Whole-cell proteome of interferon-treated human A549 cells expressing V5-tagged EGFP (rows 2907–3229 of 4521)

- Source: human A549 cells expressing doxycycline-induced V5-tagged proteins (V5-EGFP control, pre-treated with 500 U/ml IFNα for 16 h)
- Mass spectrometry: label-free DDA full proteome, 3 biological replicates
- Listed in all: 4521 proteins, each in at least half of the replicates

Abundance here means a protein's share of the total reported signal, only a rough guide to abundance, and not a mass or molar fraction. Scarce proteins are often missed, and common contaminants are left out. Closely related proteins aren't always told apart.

{"rank": 2907, "symbol": "PSME4", "share (ppm)": 30, "detected in": "3/3"}
{"rank": 2908, "symbol": "SNTB2", "share (ppm)": 30, "detected in": "3/3"}
{"rank": 2909, "symbol": "DLG1", "share (ppm)": 30, "detected in": "3/3"}
{"rank": 2910, "symbol": "SPPL2A", "share (ppm)": 30, "detected in": "3/3"}
{"rank": 2911, "symbol": "PIGT", "share (ppm)": 29, "detected in": "3/3"}
{"rank": 2912, "symbol": "METTL16", "share (ppm)": 29, "detected in": "3/3"}
{"rank": 2913, "symbol": "TTC19", "share (ppm)": 29, "detected in": "3/3"}
{"rank": 2914, "symbol": "ARL2", "share (ppm)": 29, "detected in": "3/3"}
{"rank": 2915, "symbol": "CRNKL1", "share (ppm)": 29, "detected in": "3/3"}
{"rank": 2916, "symbol": "LNPEP", "share (ppm)": 29, "detected in": "3/3"}
{"rank": 2917, "symbol": "PGM2", "share (ppm)": 29, "detected in": "3/3"}
{"rank": 2918, "symbol": "TRIM22", "share (ppm)": 29, "detected in": "3/3"}
{"rank": 2919, "symbol": "STK4", "share (ppm)": 29, "detected in": "3/3"}
{"rank": 2920, "symbol": "CUL3", "share (ppm)": 29, "detected in": "3/3"}
{"rank": 2921, "symbol": "PNMA2", "share (ppm)": 29, "detected in": "2/3"}
{"rank": 2922, "symbol": "APIP", "share (ppm)": 29, "detected in": "3/3"}
{"rank": 2923, "symbol": "GTF3C1", "share (ppm)": 29, "detected in": "3/3"}
{"rank": 2924, "symbol": "TMEM38B", "share (ppm)": 29, "detected in": "3/3"}
{"rank": 2925, "symbol": "THUMPD3", "share (ppm)": 29, "detected in": "3/3"}
{"rank": 2926, "symbol": "NUP188", "share (ppm)": 29, "detected in": "3/3"}
{"rank": 2927, "symbol": "ABCC4", "share (ppm)": 29, "detected in": "3/3"}
{"rank": 2928, "symbol": "RBM15", "share (ppm)": 29, "detected in": "3/3"}
{"rank": 2929, "symbol": "ISY1", "share (ppm)": 29, "detected in": "3/3"}
{"rank": 2930, "symbol": "GEMIN7", "share (ppm)": 29, "detected in": "3/3"}
{"rank": 2931, "symbol": "TP53BP1", "share (ppm)": 29, "detected in": "3/3"}
{"rank": 2932, "symbol": "LRBA", "share (ppm)": 29, "detected in": "3/3"}
{"rank": 2933, "symbol": "POLR1A", "share (ppm)": 29, "detected in": "3/3"}
{"rank": 2934, "symbol": "USP3", "share (ppm)": 29, "detected in": "3/3"}
{"rank": 2935, "symbol": "NDUFC1", "share (ppm)": 29, "detected in": "3/3"}
{"rank": 2936, "symbol": "VAMP8", "share (ppm)": 29, "detected in": "3/3"}
{"rank": 2937, "symbol": "CC2D1A", "share (ppm)": 29, "detected in": "3/3"}
{"rank": 2938, "symbol": "RETREG3", "share (ppm)": 29, "detected in": "3/3"}
{"rank": 2939, "symbol": "RNF114", "share (ppm)": 29, "detected in": "3/3"}
{"rank": 2940, "symbol": "FOXK1", "share (ppm)": 29, "detected in": "3/3"}
{"rank": 2941, "symbol": "CUTC", "share (ppm)": 29, "detected in": "3/3"}
{"rank": 2942, "symbol": "MYD88", "share (ppm)": 29, "detected in": "3/3"}
{"rank": 2943, "symbol": "MAP7D1", "share (ppm)": 29, "detected in": "3/3"}
{"rank": 2944, "symbol": "NME3", "share (ppm)": 29, "detected in": "3/3"}
{"rank": 2945, "symbol": "CLASP2", "share (ppm)": 29, "detected in": "3/3"}
{"rank": 2946, "symbol": "PLCH1", "share (ppm)": 29, "detected in": "3/3"}
{"rank": 2947, "symbol": "MUC5AC", "share (ppm)": 29, "detected in": "3/3"}
{"rank": 2948, "symbol": "CHAMP1", "share (ppm)": 29, "detected in": "3/3"}
{"rank": 2949, "symbol": "NOL9", "share (ppm)": 29, "detected in": "3/3"}
{"rank": 2950, "symbol": "STAU2", "share (ppm)": 29, "detected in": "3/3"}
{"rank": 2951, "symbol": "MCRIP1", "share (ppm)": 29, "detected in": "3/3"}
{"rank": 2952, "symbol": "ERI3", "share (ppm)": 29, "detected in": "3/3"}
{"rank": 2953, "symbol": "ARID2", "share (ppm)": 29, "detected in": "3/3"}
{"rank": 2954, "symbol": "TDRD7", "share (ppm)": 29, "detected in": "3/3"}
{"rank": 2955, "symbol": "RNMT", "share (ppm)": 29, "detected in": "3/3"}
{"rank": 2956, "symbol": "ALG2", "share (ppm)": 29, "detected in": "3/3"}
{"rank": 2957, "symbol": "AAMP", "share (ppm)": 29, "detected in": "3/3"}
{"rank": 2958, "symbol": "CASP8", "share (ppm)": 29, "detected in": "3/3"}
{"rank": 2959, "symbol": "ORMDL2", "share (ppm)": 29, "detected in": "3/3"}
{"rank": 2960, "symbol": "CWF19L1", "share (ppm)": 29, "detected in": "3/3"}
{"rank": 2961, "symbol": "ABCF3", "share (ppm)": 29, "detected in": "3/3"}
{"rank": 2962, "symbol": "KDM1A", "share (ppm)": 28, "detected in": "3/3"}
{"rank": 2963, "symbol": "PKN2", "share (ppm)": 28, "detected in": "3/3"}
{"rank": 2964, "symbol": "AGTRAP", "share (ppm)": 28, "detected in": "3/3"}
{"rank": 2965, "symbol": "ARMC6", "share (ppm)": 28, "detected in": "3/3"}
{"rank": 2966, "symbol": "MUC13", "share (ppm)": 28, "detected in": "3/3"}
{"rank": 2967, "symbol": "NMD3", "share (ppm)": 28, "detected in": "3/3"}
{"rank": 2968, "symbol": "MRPL2", "share (ppm)": 28, "detected in": "2/3"}
{"rank": 2969, "symbol": "MSRA", "share (ppm)": 28, "detected in": "3/3"}
{"rank": 2970, "symbol": "PUM1", "share (ppm)": 28, "detected in": "3/3"}
{"rank": 2971, "symbol": "COQ8B", "share (ppm)": 28, "detected in": "3/3"}
{"rank": 2972, "symbol": "CCNK", "share (ppm)": 28, "detected in": "3/3"}
{"rank": 2973, "symbol": "PPP1R14A", "share (ppm)": 28, "detected in": "2/3"}
{"rank": 2974, "symbol": "CD109", "share (ppm)": 28, "detected in": "3/3"}
{"rank": 2975, "symbol": "AAR2", "share (ppm)": 28, "detected in": "3/3"}
{"rank": 2976, "symbol": "PHIP", "share (ppm)": 28, "detected in": "3/3"}
{"rank": 2977, "symbol": "UBE2G1", "share (ppm)": 28, "detected in": "3/3"}
{"rank": 2978, "symbol": "RDH14", "share (ppm)": 28, "detected in": "3/3"}
{"rank": 2979, "symbol": "CLPTM1L", "share (ppm)": 28, "detected in": "3/3"}
{"rank": 2980, "symbol": "RAD23A", "share (ppm)": 28, "detected in": "3/3"}
{"rank": 2981, "symbol": "RIOX2", "share (ppm)": 28, "detected in": "3/3"}
{"rank": 2982, "symbol": "DPP7", "share (ppm)": 28, "detected in": "3/3"}
{"rank": 2983, "symbol": "RNASEH2C", "share (ppm)": 28, "detected in": "3/3"}
{"rank": 2984, "symbol": "TMED1", "share (ppm)": 28, "detected in": "3/3"}
{"rank": 2985, "symbol": "TOM1", "share (ppm)": 28, "detected in": "3/3"}
{"rank": 2986, "symbol": "LAGE3", "share (ppm)": 28, "detected in": "2/3"}
{"rank": 2987, "symbol": "GCA", "share (ppm)": 28, "detected in": "3/3"}
{"rank": 2988, "symbol": "FANCG", "share (ppm)": 28, "detected in": "2/3"}
{"rank": 2989, "symbol": "PURA", "share (ppm)": 28, "detected in": "3/3"}
{"rank": 2990, "symbol": "MMAB", "share (ppm)": 28, "detected in": "3/3"}
{"rank": 2991, "symbol": "TOM1L1", "share (ppm)": 28, "detected in": "3/3"}
{"rank": 2992, "symbol": "DRG2", "share (ppm)": 28, "detected in": "3/3"}
{"rank": 2993, "symbol": "ADPRS", "share (ppm)": 28, "detected in": "3/3"}
{"rank": 2994, "symbol": "GNAI3", "share (ppm)": 28, "detected in": "3/3"}
{"rank": 2995, "symbol": "FXN", "share (ppm)": 28, "detected in": "3/3"}
{"rank": 2996, "symbol": "KDSR", "share (ppm)": 28, "detected in": "3/3"}
{"rank": 2997, "symbol": "DDX20", "share (ppm)": 28, "detected in": "3/3"}
{"rank": 2998, "symbol": "GOLPH3L", "share (ppm)": 28, "detected in": "3/3"}
{"rank": 2999, "symbol": "TSEN15", "share (ppm)": 28, "detected in": "3/3"}
{"rank": 3000, "symbol": "XAB2", "share (ppm)": 28, "detected in": "3/3"}
{"rank": 3001, "symbol": "WASF2", "share (ppm)": 28, "detected in": "3/3"}
{"rank": 3002, "symbol": "ANXA8L1/ANXA8", "share (ppm)": 28, "detected in": "3/3"}
{"rank": 3003, "symbol": "UBL4A", "share (ppm)": 28, "detected in": "3/3"}
{"rank": 3004, "symbol": "POLRMT", "share (ppm)": 28, "detected in": "3/3"}
{"rank": 3005, "symbol": "EMC4", "share (ppm)": 28, "detected in": "3/3"}
{"rank": 3006, "symbol": "PPP4C", "share (ppm)": 28, "detected in": "3/3"}
{"rank": 3007, "symbol": "MRPL1", "share (ppm)": 28, "detected in": "3/3"}
{"rank": 3008, "symbol": "PDZD8", "share (ppm)": 28, "detected in": "3/3"}
{"rank": 3009, "symbol": "ATP6AP1", "share (ppm)": 28, "detected in": "3/3"}
{"rank": 3010, "symbol": "SQLE", "share (ppm)": 28, "detected in": "3/3"}
{"rank": 3011, "symbol": "CD81", "share (ppm)": 28, "detected in": "3/3"}
{"rank": 3012, "symbol": "ZPR1", "share (ppm)": 28, "detected in": "3/3"}
{"rank": 3013, "symbol": "TMED3", "share (ppm)": 27, "detected in": "2/3"}
{"rank": 3014, "symbol": "NME4", "share (ppm)": 27, "detected in": "3/3"}
{"rank": 3015, "symbol": "MLH1", "share (ppm)": 27, "detected in": "3/3"}
{"rank": 3016, "symbol": "NUDT19", "share (ppm)": 27, "detected in": "3/3"}
{"rank": 3017, "symbol": "COG5", "share (ppm)": 27, "detected in": "3/3"}
{"rank": 3018, "symbol": "PPM1F", "share (ppm)": 27, "detected in": "3/3"}
{"rank": 3019, "symbol": "USP15", "share (ppm)": 27, "detected in": "3/3"}
{"rank": 3020, "symbol": "MPHOSPH6", "share (ppm)": 27, "detected in": "3/3"}
{"rank": 3021, "symbol": "PPIL3", "share (ppm)": 27, "detected in": "3/3"}
{"rank": 3022, "symbol": "CUL2", "share (ppm)": 27, "detected in": "3/3"}
{"rank": 3023, "symbol": "SSNA1", "share (ppm)": 27, "detected in": "3/3"}
{"rank": 3024, "symbol": "RHOT2", "share (ppm)": 27, "detected in": "3/3"}
{"rank": 3025, "symbol": "NEK9", "share (ppm)": 27, "detected in": "3/3"}
{"rank": 3026, "symbol": "AKAP1", "share (ppm)": 27, "detected in": "3/3"}
{"rank": 3027, "symbol": "CENPB", "share (ppm)": 27, "detected in": "3/3"}
{"rank": 3028, "symbol": "EXOC8", "share (ppm)": 27, "detected in": "3/3"}
{"rank": 3029, "symbol": "FAH", "share (ppm)": 27, "detected in": "3/3"}
{"rank": 3030, "symbol": "MORF4L2", "share (ppm)": 27, "detected in": "3/3"}
{"rank": 3031, "symbol": "THOC6", "share (ppm)": 27, "detected in": "3/3"}
{"rank": 3032, "symbol": "FIP1L1", "share (ppm)": 27, "detected in": "3/3"}
{"rank": 3033, "symbol": "STXBP3", "share (ppm)": 27, "detected in": "3/3"}
{"rank": 3034, "symbol": "PPIE", "share (ppm)": 27, "detected in": "3/3"}
{"rank": 3035, "symbol": "ALDH4A1", "share (ppm)": 27, "detected in": "3/3"}
{"rank": 3036, "symbol": "REXO2", "share (ppm)": 27, "detected in": "2/3"}
{"rank": 3037, "symbol": "ERAL1", "share (ppm)": 27, "detected in": "3/3"}
{"rank": 3038, "symbol": "ISCU", "share (ppm)": 27, "detected in": "3/3"}
{"rank": 3039, "symbol": "FANCD2", "share (ppm)": 27, "detected in": "3/3"}
{"rank": 3040, "symbol": "TDP2", "share (ppm)": 27, "detected in": "3/3"}
{"rank": 3041, "symbol": "SLC7A6", "share (ppm)": 27, "detected in": "3/3"}
{"rank": 3042, "symbol": "FXYD2", "share (ppm)": 27, "detected in": "3/3"}
{"rank": 3043, "symbol": "TSPAN14", "share (ppm)": 27, "detected in": "3/3"}
{"rank": 3044, "symbol": "OGA", "share (ppm)": 27, "detected in": "3/3"}
{"rank": 3045, "symbol": "STX12", "share (ppm)": 27, "detected in": "3/3"}
{"rank": 3046, "symbol": "SYNE2", "share (ppm)": 27, "detected in": "3/3"}
{"rank": 3047, "symbol": "DTX2", "share (ppm)": 27, "detected in": "3/3"}
{"rank": 3048, "symbol": "NTMT1", "share (ppm)": 27, "detected in": "3/3"}
{"rank": 3049, "symbol": "ASCC3", "share (ppm)": 27, "detected in": "3/3"}
{"rank": 3050, "symbol": "ATP6V1D", "share (ppm)": 27, "detected in": "3/3"}
{"rank": 3051, "symbol": "MSTO1", "share (ppm)": 27, "detected in": "3/3"}
{"rank": 3052, "symbol": "SLC2A3/SLC2A14", "share (ppm)": 27, "detected in": "3/3"}
{"rank": 3053, "symbol": "GET4", "share (ppm)": 27, "detected in": "3/3"}
{"rank": 3054, "symbol": "PIH1D1", "share (ppm)": 27, "detected in": "3/3"}
{"rank": 3055, "symbol": "WIPF2", "share (ppm)": 27, "detected in": "3/3"}
{"rank": 3056, "symbol": "HK1", "share (ppm)": 27, "detected in": "3/3"}
{"rank": 3057, "symbol": "GEMIN2", "share (ppm)": 27, "detected in": "3/3"}
{"rank": 3058, "symbol": "SAAL1", "share (ppm)": 27, "detected in": "2/3"}
{"rank": 3059, "symbol": "DHRS4", "share (ppm)": 27, "detected in": "3/3"}
{"rank": 3060, "symbol": "RTCA", "share (ppm)": 27, "detected in": "3/3"}
{"rank": 3061, "symbol": "POLR2G", "share (ppm)": 26, "detected in": "3/3"}
{"rank": 3062, "symbol": "GMPR2", "share (ppm)": 26, "detected in": "3/3"}
{"rank": 3063, "symbol": "SPATS2", "share (ppm)": 26, "detected in": "3/3"}
{"rank": 3064, "symbol": "PPP2R5A", "share (ppm)": 26, "detected in": "3/3"}
{"rank": 3065, "symbol": "PPP1R9B", "share (ppm)": 26, "detected in": "3/3"}
{"rank": 3066, "symbol": "MRPL10", "share (ppm)": 26, "detected in": "2/3"}
{"rank": 3067, "symbol": "LZIC", "share (ppm)": 26, "detected in": "3/3"}
{"rank": 3068, "symbol": "MRPL18", "share (ppm)": 26, "detected in": "3/3"}
{"rank": 3069, "symbol": "BCAR1", "share (ppm)": 26, "detected in": "3/3"}
{"rank": 3070, "symbol": "L2HGDH", "share (ppm)": 26, "detected in": "3/3"}
{"rank": 3071, "symbol": "PPFIA1", "share (ppm)": 26, "detected in": "3/3"}
{"rank": 3072, "symbol": "SACM1L", "share (ppm)": 26, "detected in": "3/3"}
{"rank": 3073, "symbol": "LSG1", "share (ppm)": 26, "detected in": "3/3"}
{"rank": 3074, "symbol": "RBBP5", "share (ppm)": 26, "detected in": "3/3"}
{"rank": 3075, "symbol": "AKT2", "share (ppm)": 26, "detected in": "3/3"}
{"rank": 3076, "symbol": "PPFIBP1", "share (ppm)": 26, "detected in": "3/3"}
{"rank": 3077, "symbol": "GPN1", "share (ppm)": 26, "detected in": "3/3"}
{"rank": 3078, "symbol": "PECR", "share (ppm)": 26, "detected in": "3/3"}
{"rank": 3079, "symbol": "NUB1", "share (ppm)": 26, "detected in": "3/3"}
{"rank": 3080, "symbol": "CDK5", "share (ppm)": 26, "detected in": "3/3"}
{"rank": 3081, "symbol": "C12orf57", "share (ppm)": 26, "detected in": "3/3"}
{"rank": 3082, "symbol": "SLC1A4", "share (ppm)": 26, "detected in": "3/3"}
{"rank": 3083, "symbol": "LANCL2", "share (ppm)": 26, "detected in": "3/3"}
{"rank": 3084, "symbol": "SMPD4", "share (ppm)": 26, "detected in": "3/3"}
{"rank": 3085, "symbol": "KYAT3", "share (ppm)": 26, "detected in": "3/3"}
{"rank": 3086, "symbol": "RAPH1", "share (ppm)": 26, "detected in": "3/3"}
{"rank": 3087, "symbol": "COQ5", "share (ppm)": 26, "detected in": "3/3"}
{"rank": 3088, "symbol": "CSNK1D/CSNK1E", "share (ppm)": 26, "detected in": "3/3"}
{"rank": 3089, "symbol": "TP53RK", "share (ppm)": 26, "detected in": "3/3"}
{"rank": 3090, "symbol": "TACC3", "share (ppm)": 26, "detected in": "3/3"}
{"rank": 3091, "symbol": "STAT6", "share (ppm)": 26, "detected in": "3/3"}
{"rank": 3092, "symbol": "EXOC2", "share (ppm)": 26, "detected in": "3/3"}
{"rank": 3093, "symbol": "CDC34", "share (ppm)": 26, "detected in": "3/3"}
{"rank": 3094, "symbol": "COMMD10", "share (ppm)": 26, "detected in": "3/3"}
{"rank": 3095, "symbol": "PPP1R8", "share (ppm)": 26, "detected in": "3/3"}
{"rank": 3096, "symbol": "KIF21A", "share (ppm)": 26, "detected in": "3/3"}
{"rank": 3097, "symbol": "AKAP8", "share (ppm)": 26, "detected in": "3/3"}
{"rank": 3098, "symbol": "UBE3C", "share (ppm)": 26, "detected in": "3/3"}
{"rank": 3099, "symbol": "RNF2", "share (ppm)": 26, "detected in": "3/3"}
{"rank": 3100, "symbol": "DECR2", "share (ppm)": 26, "detected in": "3/3"}
{"rank": 3101, "symbol": "SETD7", "share (ppm)": 26, "detected in": "3/3"}
{"rank": 3102, "symbol": "CST3", "share (ppm)": 26, "detected in": "3/3"}
{"rank": 3103, "symbol": "EIF2B4", "share (ppm)": 26, "detected in": "3/3"}
{"rank": 3104, "symbol": "ABCB6", "share (ppm)": 26, "detected in": "2/3"}
{"rank": 3105, "symbol": "YIF1A", "share (ppm)": 26, "detected in": "3/3"}
{"rank": 3106, "symbol": "TSEN34", "share (ppm)": 26, "detected in": "3/3"}
{"rank": 3107, "symbol": "NOL3", "share (ppm)": 26, "detected in": "3/3"}
{"rank": 3108, "symbol": "CDK12", "share (ppm)": 26, "detected in": "3/3"}
{"rank": 3109, "symbol": "PPP4R3A", "share (ppm)": 26, "detected in": "3/3"}
{"rank": 3110, "symbol": "POGZ", "share (ppm)": 26, "detected in": "3/3"}
{"rank": 3111, "symbol": "KCMF1", "share (ppm)": 26, "detected in": "3/3"}
{"rank": 3112, "symbol": "EIF2B3", "share (ppm)": 25, "detected in": "3/3"}
{"rank": 3113, "symbol": "GINS1", "share (ppm)": 25, "detected in": "3/3"}
{"rank": 3114, "symbol": "ERCC6L", "share (ppm)": 25, "detected in": "3/3"}
{"rank": 3115, "symbol": "HMMR", "share (ppm)": 25, "detected in": "3/3"}
{"rank": 3116, "symbol": "ZC3H11A", "share (ppm)": 25, "detected in": "3/3"}
{"rank": 3117, "symbol": "CCDC43", "share (ppm)": 25, "detected in": "3/3"}
{"rank": 3118, "symbol": "IWS1", "share (ppm)": 25, "detected in": "3/3"}
{"rank": 3119, "symbol": "MRPL41", "share (ppm)": 25, "detected in": "2/3"}
{"rank": 3120, "symbol": "SLC35A2", "share (ppm)": 25, "detected in": "3/3"}
{"rank": 3121, "symbol": "GPR107", "share (ppm)": 25, "detected in": "3/3"}
{"rank": 3122, "symbol": "PAPOLA", "share (ppm)": 25, "detected in": "3/3"}
{"rank": 3123, "symbol": "STAG2", "share (ppm)": 25, "detected in": "3/3"}
{"rank": 3124, "symbol": "ATXN2", "share (ppm)": 25, "detected in": "3/3"}
{"rank": 3125, "symbol": "DHPS", "share (ppm)": 25, "detected in": "2/3"}
{"rank": 3126, "symbol": "CHD1L", "share (ppm)": 25, "detected in": "3/3"}
{"rank": 3127, "symbol": "BUD31", "share (ppm)": 25, "detected in": "3/3"}
{"rank": 3128, "symbol": "GTPBP10", "share (ppm)": 25, "detected in": "3/3"}
{"rank": 3129, "symbol": "STAM2", "share (ppm)": 25, "detected in": "3/3"}
{"rank": 3130, "symbol": "DIMT1", "share (ppm)": 25, "detected in": "3/3"}
{"rank": 3131, "symbol": "NPC2", "share (ppm)": 25, "detected in": "2/3"}
{"rank": 3132, "symbol": "METTL13", "share (ppm)": 25, "detected in": "3/3"}
{"rank": 3133, "symbol": "ZC3HAV1L", "share (ppm)": 25, "detected in": "3/3"}
{"rank": 3134, "symbol": "MICU2", "share (ppm)": 25, "detected in": "3/3"}
{"rank": 3135, "symbol": "ZFPL1", "share (ppm)": 25, "detected in": "3/3"}
{"rank": 3136, "symbol": "POLR2M", "share (ppm)": 25, "detected in": "2/3"}
{"rank": 3137, "symbol": "TTC27", "share (ppm)": 25, "detected in": "3/3"}
{"rank": 3138, "symbol": "EHBP1", "share (ppm)": 25, "detected in": "3/3"}
{"rank": 3139, "symbol": "GNL1", "share (ppm)": 25, "detected in": "3/3"}
{"rank": 3140, "symbol": "MORF4L1", "share (ppm)": 25, "detected in": "3/3"}
{"rank": 3141, "symbol": "TIA1", "share (ppm)": 25, "detected in": "3/3"}
{"rank": 3142, "symbol": "KNOP1", "share (ppm)": 25, "detected in": "3/3"}
{"rank": 3143, "symbol": "ISYNA1", "share (ppm)": 25, "detected in": "3/3"}
{"rank": 3144, "symbol": "RNF214", "share (ppm)": 25, "detected in": "3/3"}
{"rank": 3145, "symbol": "NAPG", "share (ppm)": 25, "detected in": "3/3"}
{"rank": 3146, "symbol": "ALDH5A1", "share (ppm)": 25, "detected in": "3/3"}
{"rank": 3147, "symbol": "VPS26C", "share (ppm)": 25, "detected in": "3/3"}
{"rank": 3148, "symbol": "QKI", "share (ppm)": 25, "detected in": "3/3"}
{"rank": 3149, "symbol": "SMAD4", "share (ppm)": 25, "detected in": "3/3"}
{"rank": 3150, "symbol": "COIL", "share (ppm)": 25, "detected in": "3/3"}
{"rank": 3151, "symbol": "RBCK1", "share (ppm)": 25, "detected in": "3/3"}
{"rank": 3152, "symbol": "RGS10", "share (ppm)": 25, "detected in": "3/3"}
{"rank": 3153, "symbol": "TBC1D5", "share (ppm)": 25, "detected in": "3/3"}
{"rank": 3154, "symbol": "ALG1", "share (ppm)": 25, "detected in": "3/3"}
{"rank": 3155, "symbol": "PCCB", "share (ppm)": 25, "detected in": "3/3"}
{"rank": 3156, "symbol": "NIT1", "share (ppm)": 25, "detected in": "3/3"}
{"rank": 3157, "symbol": "DHX32", "share (ppm)": 25, "detected in": "3/3"}
{"rank": 3158, "symbol": "TPMT", "share (ppm)": 25, "detected in": "3/3"}
{"rank": 3159, "symbol": "CPSF1", "share (ppm)": 25, "detected in": "3/3"}
{"rank": 3160, "symbol": "GOLM2", "share (ppm)": 25, "detected in": "3/3"}
{"rank": 3161, "symbol": "ELOVL5", "share (ppm)": 25, "detected in": "3/3"}
{"rank": 3162, "symbol": "GOLGA1", "share (ppm)": 25, "detected in": "3/3"}
{"rank": 3163, "symbol": "ZFAND6", "share (ppm)": 25, "detected in": "3/3"}
{"rank": 3164, "symbol": "HOOK3", "share (ppm)": 25, "detected in": "3/3"}
{"rank": 3165, "symbol": "ARGLU1", "share (ppm)": 25, "detected in": "2/3"}
{"rank": 3166, "symbol": "DCTN4", "share (ppm)": 25, "detected in": "3/3"}
{"rank": 3167, "symbol": "HIGD1A", "share (ppm)": 25, "detected in": "3/3"}
{"rank": 3168, "symbol": "CDK7", "share (ppm)": 25, "detected in": "3/3"}
{"rank": 3169, "symbol": "UTP25", "share (ppm)": 25, "detected in": "3/3"}
{"rank": 3170, "symbol": "ELMOD2", "share (ppm)": 25, "detected in": "3/3"}
{"rank": 3171, "symbol": "SLC27A4", "share (ppm)": 24, "detected in": "3/3"}
{"rank": 3172, "symbol": "SSU72", "share (ppm)": 24, "detected in": "3/3"}
{"rank": 3173, "symbol": "AGFG2", "share (ppm)": 24, "detected in": "3/3"}
{"rank": 3174, "symbol": "DIDO1", "share (ppm)": 24, "detected in": "3/3"}
{"rank": 3175, "symbol": "ZNF638", "share (ppm)": 24, "detected in": "3/3"}
{"rank": 3176, "symbol": "XIAP", "share (ppm)": 24, "detected in": "3/3"}
{"rank": 3177, "symbol": "SH3PXD2B", "share (ppm)": 24, "detected in": "3/3"}
{"rank": 3178, "symbol": "ASS1", "share (ppm)": 24, "detected in": "3/3"}
{"rank": 3179, "symbol": "YEATS4", "share (ppm)": 24, "detected in": "3/3"}
{"rank": 3180, "symbol": "VAMP7", "share (ppm)": 24, "detected in": "3/3"}
{"rank": 3181, "symbol": "DDX41", "share (ppm)": 24, "detected in": "3/3"}
{"rank": 3182, "symbol": "SORBS3", "share (ppm)": 24, "detected in": "3/3"}
{"rank": 3183, "symbol": "SIRPA/SIRPB1", "share (ppm)": 24, "detected in": "3/3"}
{"rank": 3184, "symbol": "UTP6", "share (ppm)": 24, "detected in": "3/3"}
{"rank": 3185, "symbol": "HMGA2", "share (ppm)": 24, "detected in": "3/3"}
{"rank": 3186, "symbol": "ABT1", "share (ppm)": 24, "detected in": "3/3"}
{"rank": 3187, "symbol": "CLDN2", "share (ppm)": 24, "detected in": "3/3"}
{"rank": 3188, "symbol": "ARHGEF10", "share (ppm)": 24, "detected in": "3/3"}
{"rank": 3189, "symbol": "DHCR24", "share (ppm)": 24, "detected in": "3/3"}
{"rank": 3190, "symbol": "ZMAT2", "share (ppm)": 24, "detected in": "2/3"}
{"rank": 3191, "symbol": "MFAP1", "share (ppm)": 24, "detected in": "3/3"}
{"rank": 3192, "symbol": "CNOT2", "share (ppm)": 24, "detected in": "3/3"}
{"rank": 3193, "symbol": "MAN1B1", "share (ppm)": 24, "detected in": "3/3"}
{"rank": 3194, "symbol": "CCDC97", "share (ppm)": 24, "detected in": "3/3"}
{"rank": 3195, "symbol": "STRA6", "share (ppm)": 24, "detected in": "3/3"}
{"rank": 3196, "symbol": "COA4", "share (ppm)": 24, "detected in": "2/3"}
{"rank": 3197, "symbol": "USP47", "share (ppm)": 24, "detected in": "3/3"}
{"rank": 3198, "symbol": "PHLDA2", "share (ppm)": 24, "detected in": "3/3"}
{"rank": 3199, "symbol": "ERLEC1", "share (ppm)": 24, "detected in": "3/3"}
{"rank": 3200, "symbol": "PDLIM7", "share (ppm)": 24, "detected in": "3/3"}
{"rank": 3201, "symbol": "ASPSCR1", "share (ppm)": 24, "detected in": "3/3"}
{"rank": 3202, "symbol": "TMEM201", "share (ppm)": 24, "detected in": "3/3"}
{"rank": 3203, "symbol": "TXNRD2", "share (ppm)": 24, "detected in": "3/3"}
{"rank": 3204, "symbol": "PNKP", "share (ppm)": 24, "detected in": "3/3"}
{"rank": 3205, "symbol": "PUS1", "share (ppm)": 24, "detected in": "3/3"}
{"rank": 3206, "symbol": "DST", "share (ppm)": 24, "detected in": "3/3"}
{"rank": 3207, "symbol": "HERC4", "share (ppm)": 24, "detected in": "3/3"}
{"rank": 3208, "symbol": "LRRC20", "share (ppm)": 24, "detected in": "3/3"}
{"rank": 3209, "symbol": "AIDA", "share (ppm)": 24, "detected in": "3/3"}
{"rank": 3210, "symbol": "COG7", "share (ppm)": 24, "detected in": "3/3"}
{"rank": 3211, "symbol": "GOLM1", "share (ppm)": 24, "detected in": "3/3"}
{"rank": 3212, "symbol": "CCDC137", "share (ppm)": 24, "detected in": "3/3"}
{"rank": 3213, "symbol": "ELP3", "share (ppm)": 24, "detected in": "3/3"}
{"rank": 3214, "symbol": "BRD2", "share (ppm)": 24, "detected in": "3/3"}
{"rank": 3215, "symbol": "STK10", "share (ppm)": 24, "detected in": "3/3"}
{"rank": 3216, "symbol": "OGFOD1", "share (ppm)": 24, "detected in": "3/3"}
{"rank": 3217, "symbol": "AGL", "share (ppm)": 24, "detected in": "3/3"}
{"rank": 3218, "symbol": "TXNDC15", "share (ppm)": 24, "detected in": "3/3"}
{"rank": 3219, "symbol": "BRAT1", "share (ppm)": 24, "detected in": "3/3"}
{"rank": 3220, "symbol": "GPC6", "share (ppm)": 24, "detected in": "3/3"}
{"rank": 3221, "symbol": "VPS33B", "share (ppm)": 24, "detected in": "3/3"}
{"rank": 3222, "symbol": "TCAF1", "share (ppm)": 24, "detected in": "3/3"}
{"rank": 3223, "symbol": "ASH2L", "share (ppm)": 24, "detected in": "3/3"}
{"rank": 3224, "symbol": "GALK2", "share (ppm)": 24, "detected in": "3/3"}
{"rank": 3225, "symbol": "EP300", "share (ppm)": 24, "detected in": "3/3"}
{"rank": 3226, "symbol": "SLC16A3", "share (ppm)": 24, "detected in": "3/3"}
{"rank": 3227, "symbol": "LYRM7", "share (ppm)": 24, "detected in": "3/3"}
{"rank": 3228, "symbol": "CDIPT", "share (ppm)": 24, "detected in": "3/3"}
{"rank": 3229, "symbol": "SPAST", "share (ppm)": 24, "detected in": "3/3"}